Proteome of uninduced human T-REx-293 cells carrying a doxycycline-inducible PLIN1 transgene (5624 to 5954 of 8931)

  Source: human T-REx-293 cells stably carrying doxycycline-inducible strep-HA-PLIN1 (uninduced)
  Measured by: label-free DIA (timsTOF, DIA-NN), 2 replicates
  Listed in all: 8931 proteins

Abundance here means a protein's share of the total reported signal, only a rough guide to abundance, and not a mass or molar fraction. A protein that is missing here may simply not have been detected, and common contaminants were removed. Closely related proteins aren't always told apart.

5624. ARMH3 Armadillo-like helical domain-containing protein 3 [20 ppm]
5625. MAN2C1 Alpha-mannosidase 2C1 [20 ppm]
5626. CYP4X1 Cytochrome P450 4X1 [20 ppm]
5627. GNAZ Guanine nucleotide-binding protein G(z) subunit alpha [20 ppm]
5628. BRAP BRCA1-associated protein [20 ppm]
5629. MTCL1 Microtubule cross-linking factor 1 [20 ppm]
5630. MIER2 Mesoderm induction early response protein 2 [20 ppm]
5631. KDM6A Lysine-specific demethylase 6A [20 ppm]
5632. FAM89A Protein FAM89A [20 ppm]
5633. ZNF689 Zinc finger protein 689 [20 ppm]
5634. OSBPL10 Oxysterol-binding protein-related protein 10 [20 ppm]
5635. MAN1A2 Mannosyl-oligosaccharide 1,2-alpha-mannosidase IB [20 ppm]
5636. DHRS13 Dehydrogenase/reductase SDR family member 13 [20 ppm]
5637. TANGO6 Transport and Golgi organization protein 6 homolog [20 ppm]
5638. XPR1 Solute carrier family 53 member 1 [20 ppm]
5639. DOCK9 Dedicator of cytokinesis protein 9 [20 ppm]
5640. SUV39H2 Histone-lysine N-methyltransferase SUV39H2 [20 ppm]
5641. MYH11 Myosin-11 [20 ppm]
5642. SLC35A3 UDP-N-acetylglucosamine transporter [20 ppm]
5643. RAD54B DNA repair and recombination protein RAD54B [20 ppm]
5644. ALKBH4 Alpha-ketoglutarate-dependent dioxygenase alkB homolog 4 [20 ppm]
5645. BRMS1L Breast cancer metastasis-suppressor 1-like protein [20 ppm]
5646. FBXW9 F-box/WD repeat-containing protein 9 [20 ppm]
5647. BRCA1 Breast cancer type 1 susceptibility protein [20 ppm]
5648. TLE5 TLE family member 5 [20 ppm]
5649. FAM171A1 Protein FAM171A1 [20 ppm]
5650. AGRN Agrin [20 ppm]
5651. BORCS6 BLOC-1-related complex subunit 6 [20 ppm]
5652. POLR3K DNA-directed RNA polymerase III subunit RPC10 [20 ppm]
5653. ALG12 Dol-P-Man:Man(7)GlcNAc(2)-PP-Dol alpha-1,6-mannosyltransferase [20 ppm]
5654. YAF2 YY1-associated factor 2 [20 ppm]
5655. ZNF134 Zinc finger protein 134 [20 ppm]
5656. BLOC1S2 Biogenesis of lysosome-related organelles complex 1 subunit 2 [20 ppm]
5657. SFXN3 Sideroflexin-3 [20 ppm]
5658. TMLHE Trimethyllysine dioxygenase, mitochondrial [20 ppm]
5659. MED29 Mediator of RNA polymerase II transcription subunit 29 [20 ppm]
5660. TAB2 TGF-beta-activated kinase 1 and MAP3K7-binding protein 2 [20 ppm]
5661. APTX Aprataxin [20 ppm]
5662. WWOX WW domain-containing oxidoreductase [20 ppm]
5663. B4GALT5 Beta-1,4-galactosyltransferase 5 [20 ppm]
5664. TAF1 Transcription initiation factor TFIID subunit 1 [20 ppm]
5665. DDX59 Probable ATP-dependent RNA helicase DDX59 [20 ppm]
5666. ITGB3BP Centromere protein R [20 ppm]
5667. RP9 Retinitis pigmentosa 9 protein [20 ppm]
5668. PTPRK Receptor-type tyrosine-protein phosphatase kappa [20 ppm]
5669. CAMKK1 Calcium/calmodulin-dependent protein kinase kinase 1 [20 ppm]
5670. TRPC4AP Short transient receptor potential channel 4-associated protein [20 ppm]
5671. MTCL2 Microtubule cross-linking factor 2 [20 ppm]
5672. CASTOR2 Cytosolic arginine sensor for mTORC1 subunit 2 [20 ppm]
5673. PIR Pirin [20 ppm]
5674. LDLR Low-density lipoprotein receptor [20 ppm]
5675. THTPA Thiamine-triphosphatase [20 ppm]
5676. RAB2B Ras-related protein Rab-2B [20 ppm]
5677. LYRM4 LYR motif-containing protein 4 [20 ppm]
5678. SLC20A1 Sodium-dependent phosphate transporter 1 [20 ppm]
5679. NCEH1 Neutral cholesterol ester hydrolase 1 [20 ppm]
5680. VAV2 Guanine nucleotide exchange factor VAV2 [20 ppm]
5681. SLC31A1 High affinity copper uptake protein 1 [19 ppm]
5682. YOD1 Ubiquitin thioesterase OTU1 [19 ppm]
5683. MCUB Calcium uniporter regulatory subunit MCUb, mitochondrial [19 ppm]
5684. URM1 Ubiquitin-related modifier 1 [19 ppm]
5685. NR2F6 Nuclear receptor subfamily 2 group F member 6 [19 ppm]
5686. PLCG2 1-phosphatidylinositol 4,5-bisphosphate phosphodiesterase gamma-2 [19 ppm]
5687. ARL6IP6 ADP-ribosylation factor-like protein 6-interacting protein 6 [19 ppm]
5688. ZNHIT3 Zinc finger HIT domain-containing protein 3 [19 ppm]
5689. PRR11 Proline-rich protein 11 [19 ppm]
5690. SEPHS2 Selenide, water dikinase 2 [19 ppm]
5691. ATPAF2 ATP synthase mitochondrial F1 complex assembly factor 2 [19 ppm]
5692. SECISBP2 Selenocysteine insertion sequence-binding protein 2 [19 ppm]
5693. SIK3 Serine/threonine-protein kinase SIK3 [19 ppm]
5694. AVL9 Late secretory pathway protein AVL9 homolog [19 ppm]
5695. TENM3 Teneurin-3 [19 ppm]
5696. CD58 Lymphocyte function-associated antigen 3 [19 ppm]
5697. HACE1 E3 ubiquitin-protein ligase HACE1 [19 ppm]
5698. ZNF106 Zinc finger protein 106 [19 ppm]
5699. RNF138 E3 ubiquitin-protein ligase RNF138 [19 ppm]
5700. ZNF536 Zinc finger protein 536 [19 ppm]
5701. KIF3C/KIF3B Kinesin-like protein KIF3C [19 ppm]
5702. OMA1 Metalloendopeptidase OMA1, mitochondrial [19 ppm]
5703. GRK2 Beta-adrenergic receptor kinase 1 [19 ppm]
5704. HRAS GTPase HRas [19 ppm]
5705. SESN3 Sestrin-3 [19 ppm]
5706. LIN37 Protein lin-37 homolog [19 ppm]
5707. NXT1 NTF2-related export protein 1 [19 ppm]
5708. NGRN Neugrin [19 ppm]
5709. ITGA7 Integrin alpha-7 [19 ppm]
5710. PXMP2 Peroxisomal membrane protein 2 [19 ppm]
5711. MAPK1IP1L MAPK-interacting and spindle-stabilizing protein-like [19 ppm]
5712. INPP4A Inositol polyphosphate-4-phosphatase type I A [19 ppm]
5713. ATP7A Copper-transporting ATPase 1 [19 ppm]
5714. ECT2 Protein ECT2 [19 ppm]
5715. JMJD1C Probable JmjC domain-containing histone demethylation protein 2C [19 ppm]
5716. SLC7A11 Cystine/glutamate transporter [19 ppm]
5717. ARSB Arylsulfatase B [19 ppm]
5718. SLC25A40 Mitochondrial glutathione transporter SLC25A40 [19 ppm]
5719. RBM38 RNA-binding protein 38 [19 ppm]
5720. ATG2B Autophagy-related protein 2 homolog B [19 ppm]
5721. ZFP64 Zinc finger protein 64 [19 ppm]
5722. TPD52L1 Tumor protein D53 [19 ppm]
5723. TBC1D2B TBC1 domain family member 2B [19 ppm]
5724. RIMOC1 RAB7A-interacting MON1-CCZ1 complex subunit 1 [19 ppm]
5725. MIF4GD MIF4G domain-containing protein [19 ppm]
5726. BIN3 Bridging integrator 3 [19 ppm]
5727. STBD1 Starch-binding domain-containing protein 1 [19 ppm]
5728. CYP20A1 Cytochrome P450 20A1 [19 ppm]
5729. GOLM2 Protein GOLM2 [19 ppm]
5730. PIAS1 E3 SUMO-protein ligase PIAS1 [19 ppm]
5731. RAB3B Ras-related protein Rab-3B [19 ppm]
5732. SLF2 SMC5-SMC6 complex localization factor protein 2 [19 ppm]
5733. PBX2 Pre-B-cell leukemia transcription factor 2 [19 ppm]
5734. ATP11B Phospholipid-transporting ATPase IF [19 ppm]
5735. PLCH1 1-phosphatidylinositol 4,5-bisphosphate phosphodiesterase eta-1 [19 ppm]
5736. TRMT44 Probable tRNA (uracil-O(2)-)-methyltransferase [19 ppm]
5737. SLC25A44 Solute carrier family 25 member 44 [19 ppm]
5738. FBXO3 F-box only protein 3 [19 ppm]
5739. MIEF1 Mitochondrial dynamics protein MIEF1 [19 ppm]
5740. ZDHHC5 Palmitoyltransferase ZDHHC5 [19 ppm]
5741. ATG5 Autophagy protein 5 [19 ppm]
5742. CC2D1B Coiled-coil and C2 domain-containing protein 1B [19 ppm]
5743. CROT Peroxisomal carnitine O-octanoyltransferase [19 ppm]
5744. CDS1 Phosphatidate cytidylyltransferase 1 [19 ppm]
5745. ZBED1 E3 SUMO-protein ligase ZBED1 [19 ppm]
5746. NDUFAF5 Arginine-hydroxylase NDUFAF5, mitochondrial [19 ppm]
5747. CACHD1 VWFA and cache domain-containing protein 1 [19 ppm]
5748. MYBL2 Myb-related protein B [19 ppm]
5749. TRAF7 E3 ubiquitin-protein ligase TRAF7 [19 ppm]
5750. RAB3A Ras-related protein Rab-3A [19 ppm]
5751. AGFG2 Arf-GAP domain and FG repeat-containing protein 2 [19 ppm]
5752. PTPRD/PTPRS Receptor-type tyrosine-protein phosphatase delta [19 ppm]
5753. NR2C2 Nuclear receptor subfamily 2 group C member 2 [19 ppm]
5754. FAM241A Uncharacterized protein FAM241A [19 ppm]
5755. WDR81 WD repeat-containing protein 81 [19 ppm]
5756. SREK1IP1 Protein SREK1IP1 [19 ppm]
5757. RAI1 Retinoic acid-induced protein 1 [19 ppm]
5758. CDK8 Cyclin-dependent kinase 8 [19 ppm]
5759. CNPY4 Protein canopy homolog 4 [19 ppm]
5760. SNAPC4 snRNA-activating protein complex subunit 4 [19 ppm]
5761. NMNAT1 Nicotinamide/nicotinic acid mononucleotide adenylyltransferase 1 [19 ppm]
5762. CDC42EP1 Cdc42 effector protein 1 [19 ppm]
5763. VAMP4 Vesicle-associated membrane protein 4 [19 ppm]
5764. LGALS1 Galectin-1 [19 ppm]
5765. PTPRA Receptor-type tyrosine-protein phosphatase alpha [19 ppm]
5766. AP4S1 AP-4 complex subunit sigma-1 [19 ppm]
5767. GABPB1 GA-binding protein subunit beta-1 [19 ppm]
5768. IQANK1 IQ motif and ankyrin repeat domain-containing protein 1 [19 ppm]
5769. RAB39A Ras-related protein Rab-39A [19 ppm]
5770. ALKBH6 Probable RNA/DNA demethylase ALKBH6 [19 ppm]
5771. SUV39H1 Histone-lysine N-methyltransferase SUV39H1 [19 ppm]
5772. TM7SF3 Transmembrane 7 superfamily member 3 [19 ppm]
5773. MAPK8 Mitogen-activated protein kinase 8 [19 ppm]
5774. KIF15 Kinesin-like protein KIF15 [19 ppm]
5775. CDAN1 Codanin-1 [19 ppm]
5776. YIPF4 Protein YIPF4 [19 ppm]
5777. SPRTN DNA-dependent metalloprotease SPRTN [19 ppm]
5778. STIL SCL-interrupting locus protein [19 ppm]
5779. GPBP1L1 Vasculin-like protein 1 [19 ppm]
5780. SNAP47 Synaptosomal-associated protein 47 [19 ppm]
5781. FCHSD2 F-BAR and double SH3 domains protein 2 [19 ppm]
5782. BAP1 Ubiquitin carboxyl-terminal hydrolase BAP1 [19 ppm]
5783. KIFAP3 Kinesin-associated protein 3 [19 ppm]
5784. FAM98C Protein FAM98C [19 ppm]
5785. ZNF451 E3 SUMO-protein ligase ZNF451 [19 ppm]
5786. ACBD6 Acyl-CoA-binding domain-containing protein 6 [19 ppm]
5787. NCKIPSD NCK-interacting protein with SH3 domain [19 ppm]
5788. STMN3 Stathmin-3 [19 ppm]
5789. TTI2 TELO2-interacting protein 2 [19 ppm]
5790. TRIP4 Activating signal cointegrator 1 [19 ppm]
5791. MED12 Mediator of RNA polymerase II transcription subunit 12 [19 ppm]
5792. HMGXB4 HMG domain-containing protein 4 [19 ppm]
5793. ATRAID All-trans retinoic acid-induced differentiation factor [19 ppm]
5794. UBL5 Ubiquitin-like protein 5 [19 ppm]
5795. FKBP14 Peptidyl-prolyl cis-trans isomerase FKBP14 [19 ppm]
5796. PROSER2 Proline and serine-rich protein 2 [19 ppm]
5797. LRRC20 Leucine-rich repeat-containing protein 20 [19 ppm]
5798. UNC119 Protein unc-119 homolog A [19 ppm]
5799. GALNS N-acetylgalactosamine-6-sulfatase [19 ppm]
5800. SHPRH E3 ubiquitin-protein ligase SHPRH [19 ppm]
5801. EPN2 Epsin-2 [19 ppm]
5802. CD109 CD109 antigen [19 ppm]
5803. VHL von Hippel-Lindau disease tumor suppressor [19 ppm]
5804. RASA1 Ras GTPase-activating protein 1 [19 ppm]
5805. RAVER2 Ribonucleoprotein PTB-binding 2 [19 ppm]
5806. HDAC7 Histone deacetylase 7 [19 ppm]
5807. GPCPD1 Glycerophosphocholine phosphodiesterase GPCPD1 [19 ppm]
5808. MAPK13 Mitogen-activated protein kinase 13 [19 ppm]
5809. CFAP43 Cilia- and flagella-associated protein 43 [19 ppm]
5810. ZFP36L2 mRNA decay activator protein ZFP36L2 [19 ppm]
5811. RAB29 Ras-related protein Rab-7L1 [19 ppm]
5812. MPDZ Multiple PDZ domain protein [19 ppm]
5813. LAMTOR5 Ragulator complex protein LAMTOR5 [19 ppm]
5814. AFF2 AF4/FMR2 family member 2 [19 ppm]
5815. KLHL22 Kelch-like protein 22 [19 ppm]
5816. WDR45 WD repeat domain phosphoinositide-interacting protein 4 [18 ppm]
5817. BRF1 Transcription factor IIIB 90 kDa subunit [18 ppm]
5818. FAS Tumor necrosis factor receptor superfamily member 6 [18 ppm]
5819. GALE UDP-glucose 4-epimerase [18 ppm]
5820. PRKCH Protein kinase C eta type [18 ppm]
5821. RRAGC Ras-related GTP-binding protein C [18 ppm]
5822. TLK2 Serine/threonine-protein kinase tousled-like 2 [18 ppm]
5823. ARHGAP21 Rho GTPase-activating protein 21 [18 ppm]
5824. VIPAS39 Spermatogenesis-defective protein 39 homolog [18 ppm]
5825. CERS5 Ceramide synthase 5 [18 ppm]
5826. TAF4 Transcription initiation factor TFIID subunit 4 [18 ppm]
5827. SLC6A8 Sodium- and chloride-dependent creatine transporter 1 [18 ppm]
5828. CCDC106 Coiled-coil domain-containing protein 106 [18 ppm]
5829. MED6 Mediator of RNA polymerase II transcription subunit 6 [18 ppm]
5830. CPNE2 Copine-2 [18 ppm]
5831. BAD Bcl2-associated agonist of cell death [18 ppm]
5832. BPHL Serine hydrolase BPHL [18 ppm]
5833. CACNA2D2 Voltage-dependent calcium channel subunit alpha-2/delta-2 [18 ppm]
5834. EFCAB14 EF-hand calcium-binding domain-containing protein 14 [18 ppm]
5835. F13A1 Coagulation factor XIII A chain [18 ppm]
5836. B4GALT1 Beta-1,4-galactosyltransferase 1 [18 ppm]
5837. KIAA1191 Putative monooxygenase p33MONOX [18 ppm]
5838. STING1 Stimulator of interferon genes protein [18 ppm]
5839. CAMSAP3 Calmodulin-regulated spectrin-associated protein 3 [18 ppm]
5840. PPP3R1 Calcineurin subunit B type 1 [18 ppm]
5841. TAF9B Transcription initiation factor TFIID subunit 9B [18 ppm]
5842. ALKBH1 Nucleic acid dioxygenase ALKBH1 [18 ppm]
5843. PRPF39 Pre-mRNA-processing factor 39 [18 ppm]
5844. SYK Tyrosine-protein kinase SYK [18 ppm]
5845. INTS2 Integrator complex subunit 2 [18 ppm]
5846. SDK1 Protein sidekick-1 [18 ppm]
5847. DIPK1B Divergent protein kinase domain 1B [18 ppm]
5848. DOLPP1 Dolichyldiphosphatase 1 [18 ppm]
5849. TRMT13 tRNA:m(4)X modification enzyme TRM13 homolog [18 ppm]
5850. DONSON Protein downstream neighbor of Son [18 ppm]
5851. PACC1 Proton-activated chloride channel [18 ppm]
5852. RSBN1 Lysine-specific demethylase 9 [18 ppm]
5853. ERCC5 DNA excision repair protein ERCC-5 [18 ppm]
5854. AHCYL2 Adenosylhomocysteinase 3 [18 ppm]
5855. RALGAPA1 Ral GTPase-activating protein subunit alpha-1 [18 ppm]
5856. C5orf34 Uncharacterized protein C5orf34 [18 ppm]
5857. STEAP2 Metalloreductase STEAP2 [18 ppm]
5858. TMEM69 Transmembrane protein 69 [18 ppm]
5859. FBXO21 F-box only protein 21 [18 ppm]
5860. WHR1 Winged helix repair factor 1 [18 ppm]
5861. GRN Progranulin [18 ppm]
5862. FAM234A Protein FAM234A [18 ppm]
5863. CEP83 Centrosomal protein of 83 kDa [18 ppm]
5864. ZFP91 E3 ubiquitin-protein ligase ZFP91 [18 ppm]
5865. CYB5R4 Cytochrome b5 reductase 4 [18 ppm]
5866. NUFIP1 FMR1-interacting protein NUFIP1 [18 ppm]
5867. DHRS3 Short-chain dehydrogenase/reductase 3 [18 ppm]
5868. P3H4 Endoplasmic reticulum protein SC65 [18 ppm]
5869. MRTFA Myocardin-related transcription factor A [18 ppm]
5870. ZSCAN18 Zinc finger and SCAN domain-containing protein 18 [18 ppm]
5871. POU3F4 POU domain, class 3, transcription factor 4 [18 ppm]
5872. ARHGEF6 Rho guanine nucleotide exchange factor 6 [18 ppm]
5873. RILPL1 RILP-like protein 1 [18 ppm]
5874. ADAM9 Disintegrin and metalloproteinase domain-containing protein 9 [18 ppm]
5875. ACHE Acetylcholinesterase [18 ppm]
5876. SLC30A5 Proton-coupled zinc antiporter SLC30A5 [18 ppm]
5877. RRN3 RNA polymerase I-specific transcription initiation factor RRN3 [18 ppm]
5878. C9orf40 Uncharacterized protein C9orf40 [18 ppm]
5879. NFKBIL1 NF-kappa-B inhibitor-like protein 1 [18 ppm]
5880. DYRK1A Dual specificity tyrosine-phosphorylation-regulated kinase 1A [18 ppm]
5881. POMT2 Protein O-mannosyl-transferase 2 [18 ppm]
5882. ZNF780B Zinc finger protein 780B [18 ppm]
5883. PRELID1 PRELI domain-containing protein 1, mitochondrial [18 ppm]
5884. CMTM3 CKLF-like MARVEL transmembrane domain-containing protein 3 [18 ppm]
5885. SSH1 Protein phosphatase Slingshot homolog 1 [18 ppm]
5886. ARHGAP10 Rho GTPase-activating protein 10 [18 ppm]
5887. TTC14 Tetratricopeptide repeat protein 14 [18 ppm]
5888. PACS1 Phosphofurin acidic cluster sorting protein 1 [18 ppm]
5889. COL1A1 Collagen alpha-1(I) chain [18 ppm]
5890. ARRDC1 Arrestin domain-containing protein 1 [18 ppm]
5891. PPIP5K1 Inositol hexakisphosphate and diphosphoinositol-pentakisphosphate kinase 1 [18 ppm]
5892. GTF3C6 General transcription factor 3C polypeptide 6 [18 ppm]
5893. IFT22 Intraflagellar transport protein 22 homolog [18 ppm]
5894. CAMK1D Calcium/calmodulin-dependent protein kinase type 1D [18 ppm]
5895. TDG G/T mismatch-specific thymine DNA glycosylase [18 ppm]
5896. FADS1 Acyl-CoA (8-3)-desaturase [18 ppm]
5897. STK10 Serine/threonine-protein kinase 10 [18 ppm]
5898. JMY Junction-mediating and -regulatory protein [18 ppm]
5899. TFAP2A Transcription factor AP-2-alpha [18 ppm]
5900. CBX4 E3 SUMO-protein ligase CBX4 [18 ppm]
5901. NDUFAB1 Acyl carrier protein, mitochondrial [18 ppm]
5902. ZC2HC1A Zinc finger C2HC domain-containing protein 1A [18 ppm]
5903. ATF6 Cyclic AMP-dependent transcription factor ATF-6 alpha [18 ppm]
5904. TAF10 Transcription initiation factor TFIID subunit 10 [18 ppm]
5905. PSEN2 Presenilin-2 [18 ppm]
5906. ELP5 Elongator complex protein 5 [18 ppm]
5907. SREBF2 Sterol regulatory element-binding protein 2 [18 ppm]
5908. POLE4 DNA polymerase epsilon subunit 4 [18 ppm]
5909. MCRS1 Microspherule protein 1 [18 ppm]
5910. MBNL2/MBNL1 Muscleblind-like protein 2 [18 ppm]
5911. PAPOLG Poly(A) polymerase gamma [18 ppm]
5912. ZNF292 Zinc finger protein 292 [18 ppm]
5913. CD320 CD320 antigen [18 ppm]
5914. HDDC3 Guanosine-3',5'-bis(diphosphate) 3'-pyrophosphohydrolase MESH1 [18 ppm]
5915. FRYL Protein furry homolog-like [18 ppm]
5916. FBXL19 F-box/LRR-repeat protein 19 [18 ppm]
5917. ARSA Arylsulfatase A [18 ppm]
5918. NEURL4 Neuralized-like protein 4 [18 ppm]
5919. SLC26A2 Sulfate transporter [18 ppm]
5920. KAT14 Cysteine-rich protein 2-binding protein [18 ppm]
5921. ITFG1 T-cell immunomodulatory protein [18 ppm]
5922. PKP3 Plakophilin-3 [18 ppm]
5923. RELCH RAB11-binding protein RELCH [18 ppm]
5924. C1GALT1 Glycoprotein-N-acetylgalactosamine 3-beta-galactosyltransferase 1 [18 ppm]
5925. DGLUCY D-glutamate cyclase, mitochondrial [18 ppm]
5926. CEBPB CCAAT/enhancer-binding protein beta [18 ppm]
5927. ZDHHC13 Palmitoyltransferase ZDHHC13 [18 ppm]
5928. DNAJB2 DnaJ homolog subfamily B member 2 [18 ppm]
5929. ROR2 Tyrosine-protein kinase transmembrane receptor ROR2 [18 ppm]
5930. RBP1 Retinol-binding protein 1 [18 ppm]
5931. CDK16 Cyclin-dependent kinase 16 [18 ppm]
5932. TARS3 Threonine--tRNA ligase 2, cytoplasmic [18 ppm]
5933. TTC21B Tetratricopeptide repeat protein 21B [18 ppm]
5934. TENT2 Poly(A) RNA polymerase GLD2 [18 ppm]
5935. CKS2 Cyclin-dependent kinases regulatory subunit 2 [18 ppm]
5936. IFI30 Gamma-interferon-inducible lysosomal thiol reductase [18 ppm]
5937. TMEM168 Transmembrane protein 168 [18 ppm]
5938. EXOC6B Exocyst complex component 6B [18 ppm]
5939. TCEAL4 Transcription elongation factor A protein-like 4 [18 ppm]
5940. GET1 Guided entry of tail-anchored proteins factor 1 [18 ppm]
5941. TRIM41 E3 ubiquitin-protein ligase TRIM41 [18 ppm]
5942. DNAJB14 DnaJ homolog subfamily B member 14 [18 ppm]
5943. WDR7 WD repeat-containing protein 7 [18 ppm]
5944. PHF20L1 PHD finger protein 20-like protein 1 [18 ppm]
5945. UBAP1 Ubiquitin-associated protein 1 [18 ppm]
5946. RAB11FIP5 Rab11 family-interacting protein 5 [18 ppm]
5947. RIPK2 Receptor-interacting serine/threonine-protein kinase 2 [17 ppm]
5948. DHX35 Probable ATP-dependent RNA helicase DHX35 [17 ppm]
5949. USP32 Ubiquitin carboxyl-terminal hydrolase 32 [17 ppm]
5950. MAPT Microtubule-associated protein tau [17 ppm]
5951. CEP120 Centrosomal protein of 120 kDa [17 ppm]
5952. FGF2 Fibroblast growth factor 2 [17 ppm]
5953. SSX2IP Afadin- and alpha-actinin-binding protein [17 ppm]
5954. LLGL2 LLGL scribble cell polarity complex component 2 [17 ppm]